**pgk (Phosphoglycerate kinase), Helicobacter pylori**

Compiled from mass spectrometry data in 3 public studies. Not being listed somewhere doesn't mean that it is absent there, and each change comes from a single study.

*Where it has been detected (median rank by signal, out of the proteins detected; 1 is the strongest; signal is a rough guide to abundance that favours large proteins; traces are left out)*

* cultured cells | #86 of 1100 (3 studies, 61 to 120)

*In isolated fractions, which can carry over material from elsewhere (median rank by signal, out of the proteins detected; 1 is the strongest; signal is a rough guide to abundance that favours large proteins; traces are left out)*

* cultured cells, shaving supernatant | #180 of 800 (1 study)

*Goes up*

* trypsin shaving vs no trypsin, 10 min, unfixed cells — shaving supernatant of live Helicobacter pylori strain J99 cells — 2.6-fold (n=4)
* trypsin shaving vs no trypsin, 20 min, unfixed cells — shaving supernatant of live Helicobacter pylori strain J99 cells — 2.8-fold (n=4)
* trypsin shaving vs no trypsin, 30 min, unfixed cells — shaving supernatant of live Helicobacter pylori strain J99 cells — 2.8-fold (n=4)